Uncharacterized protein (MYL6B), Cavia porcellus [A0A286XI72]

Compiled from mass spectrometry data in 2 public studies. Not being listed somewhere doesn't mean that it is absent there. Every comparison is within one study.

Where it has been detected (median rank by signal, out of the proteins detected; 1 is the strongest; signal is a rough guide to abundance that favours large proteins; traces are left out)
sclera: rank 540 of 6100 (1 study)
cochlea: rank 350 of 1300 (1 study)
choroid: rank 990 of 6700 (1 study)